Title: Comt – Catechol O-methyltransferase in Mesocricetus auratus [A0A1U8CEA2]

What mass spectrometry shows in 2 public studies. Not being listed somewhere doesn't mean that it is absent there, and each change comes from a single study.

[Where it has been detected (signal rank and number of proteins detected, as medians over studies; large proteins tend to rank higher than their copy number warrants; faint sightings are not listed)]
* BHK-21 cells: #510 of 7000 (1 study)
* inferior colliculus: #1400 of 5000 (1 study)

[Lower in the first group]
* 4 °C cold exposure vs 37 °C, in hamster BHK-21 fibroblast cells: 1.4x (n=4)